Dmel\CG17068 LP10161p, Drosophila melanogaster

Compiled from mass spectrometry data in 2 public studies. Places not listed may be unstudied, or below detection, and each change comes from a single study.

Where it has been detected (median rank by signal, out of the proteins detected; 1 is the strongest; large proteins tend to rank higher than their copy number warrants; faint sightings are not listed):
- S2R+ cells	rank 2600 of 4200 (1 study)

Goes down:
- Drosophila S2R+ cells; Fl(2)d knockdown vs lacZ control knockdown: 1.6-fold (n=4)

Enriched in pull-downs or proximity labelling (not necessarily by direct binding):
- anti-GFP pull-downs from Drosophila S2 cells vs anti-GFP pull-downs from Drosophila S2 cells expressing GFP; detour:GFP pull-down vs GFP alone: quantified only in detour:GFP (n=3)